# Plasma lipid changes after six months of a low-fat (Ornish) weight-loss diet in breast cancer survivors

Obese postmenopausal breast cancer survivors followed the very low-fat Ornish diet for six months as part of a weight-loss program that reduced body weight by more than 15%. Plasma lipids at six months were compared with those at enrolment using reversed-phase LC-MS in positive mode.

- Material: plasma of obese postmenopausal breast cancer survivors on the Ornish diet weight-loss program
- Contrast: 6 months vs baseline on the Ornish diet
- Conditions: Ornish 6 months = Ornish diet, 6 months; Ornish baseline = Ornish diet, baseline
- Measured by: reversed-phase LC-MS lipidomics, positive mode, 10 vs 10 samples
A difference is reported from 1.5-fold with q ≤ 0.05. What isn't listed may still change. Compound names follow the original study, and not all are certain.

Of 546 compounds compared, 11 were higher and 48 lower in “Ornish 6 months” than in “Ornish baseline”.

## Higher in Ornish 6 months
Name	Factor	q
TG 57:4	2.2x	0.007
PC 39:7	2.2x	0.007
LPC P-20:0	2.1x	0.007
CE 20:4	1.9x	0.02
TG 57:5	1.9x	0.02
PC 41:4	1.7x	0.05
PC 39:6	1.7x	0.05
SM 44:2	1.6x	0.01
PC 44:8	1.6x	0.02
LPC 24:1	1.5x	0.04
PC 42:7	1.5x	0.008

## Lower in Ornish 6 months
Metabolite	Factor	q
TG 40:1	6.4x	0.008
TG 42:1	6.1x	0.01
TG 42:2	5.9x	0.007
TG 44:1	5.2x	0.008
TG 44:2	4.6x	0.007
TG 42:0	4.3x	0.03
DG 30:2	4x	0.009
TG 46:1	3.8x	0.007
DG 30:1	3.3x	0.003
TG 46:2	3.2x	0.007
TG 48:1	3x	0.003
PE P-34:3	3x	0.003
TG 46:3	2.9x	0.006
PC 28:1	2.8x	0.04
TG 58:0	2.8x	0.03
TG 57:1	2.7x	0.05
DG 30:0	2.6x	0.05
TG 49:0	2.3x	0.02
DG 32:1	2.3x	0.01
TG 54:0	2.2x	0.03
TG 49:1	2.1x	0.007
DG 32:2	2.1x	0.007
TG 60:1	2.1x	0.03
PC 30:1	2.1x	0.03
TG 50:5	2.1x	0.007
DG 34:4	2x	0.02
TG 48:3	2x	0.008
TG 56:1	1.9x	0.01
DG 32:3	1.9x	0.04
TG 46:0	1.9x	0.02
TG 52:0	1.9x	0.007
PC 29:0	1.9x	0.04
PC 32:4	1.9x	0.05
DG 34:0	1.9x	0.05
TG 51:1	1.9x	0.01
TG 56:0	1.8x	0.04
TG 50:0	1.8x	0.007
TG 49:2	1.8x	0.02
DG 38:1	1.7x	0.03
TG 52:7	1.7x	0.02
TG 48:2	1.7x	0.03
TG 52:1	1.7x	0.008
TG 54:1	1.7x	0.01
PC 33:3	1.7x	0.008
DG 36:1	1.7x	0.04
PC 32:3	1.6x	0.02
PC 32:2	1.6x	0.03
TG 53:1	1.6x	0.03

Short triacylglycerols (TG 40:1, TG 42:1, TG 42:2, TG 44:1) fall most, and diacylglycerols such as DG 30:1 and DG 30:2 also fall strongly, consistent with reduced fat synthesis from carbohydrate during weight loss. Several highly unsaturated species rise, including PC 39:7, PC 44:8 and CE 20:4.